== ncd-2 – Nitronate monooxygenase in Neurospora crassa ==

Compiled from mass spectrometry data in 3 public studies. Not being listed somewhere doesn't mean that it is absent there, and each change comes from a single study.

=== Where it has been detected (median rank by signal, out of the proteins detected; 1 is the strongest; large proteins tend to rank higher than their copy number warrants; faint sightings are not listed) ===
• mycelium [rank 260 of 3600 (1 study)]
• conidia [rank 310 of 3600 (1 study)]
• cultured cells [rank 870 of 3200 (2 studies, 410 to 1300)]